== Bri3 (Membrane protein BRI3), Mus musculus [P28662] ==

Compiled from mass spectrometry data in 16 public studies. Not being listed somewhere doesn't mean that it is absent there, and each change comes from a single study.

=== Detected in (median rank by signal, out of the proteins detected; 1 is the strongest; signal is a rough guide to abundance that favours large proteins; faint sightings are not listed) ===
- late 2-cell embryo | rank 850 of 5200 (2 studies, 770 to 940)
- MII oocytes | rank 1000 of 4200 (2 studies, 960 to 1100)
- late 1-cell embryo | rank 1500 of 5200 (2 studies, 830 to 2100)
- BV-2 cells | rank 2700 of 8100 (1 study)
- microglia | rank 3400 of 7000 (3 studies, 2800 to 5700)
- lung | rank 4500 of 7900 (1 study)
- bone marrow-derived macrophages | rank 4400 of 7200 (2 studies, 3300 to 5500)
- hepatoma cells | rank 4900 of 8600 (1 study)
- testis | rank 5000 of 8400 (1 study)
- heart | rank 4500 of 6600 (2 studies, 4100 to 4900)
- spleen | rank 5400 of 8300 (1 study)

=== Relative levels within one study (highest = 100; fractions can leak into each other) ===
- 4-cell embryo 100, late 1-cell embryo 87, late 2-cell embryo 84, MII oocytes 64, down to blastocyst 33
- fractions of 4T1 cells: small extracellular vesicles 100, motile vesicles 74, blebbisomes 40, 2800 g pellet 34, down to large extracellular vesicles 15

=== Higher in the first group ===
- spleen of C57BL/6J mice; 4 weeks vs 1 week of age: 1.9x (n=10)

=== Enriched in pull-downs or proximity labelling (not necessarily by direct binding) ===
- anti-HA pull-downs from immortalized mouse embryonic fibroblasts; LysoTag lysosome IP vs mock IP, wild-type VPS35: 36x (n=6)
- anti-HA pull-downs from immortalized mouse embryonic fibroblasts; LysoTag lysosome IP vs mock IP, VPS35 D620N: 29x (n=6)
- anti-HA pull-downs from homozygous VPS35 D620N knock-in mouse embryonic fibroblasts; LysoTag lysosome IP vs mock IP: 12x (n=6)
- anti-HA lysosome immunoprecipitates from mouse Neuro-2a neuroblastoma cells; TMEM192-3xHA anti-HA LysoIP vs untagged background, cells without human APOE: 3200x (n=3)
- anti-HA lysosome immunoprecipitates from mouse Neuro-2a neuroblastoma cells; TMEM192-3xHA anti-HA LysoIP vs untagged background, cells expressing human APOE3: 55x (n=3)
- anti-HA lysosome immunoprecipitates from mouse Neuro-2a neuroblastoma cells; TMEM192-3xHA anti-HA LysoIP vs untagged background, cells expressing human APOE4: 3200x (n=3)

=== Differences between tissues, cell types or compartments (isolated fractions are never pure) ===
- extracellular vesicles from mouse 4T1 breast cancer cells; MoVes vs large EVs: 3.7x higher (n=3)

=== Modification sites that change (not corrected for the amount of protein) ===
- Y57 phosphotyrosine (P28662): mouse NMuMG mammary epithelial cells stably expressing the indicated construct; Fgfr2 lacking exon 18 vs full-length Fgfr2: 3.7x lower (n=3)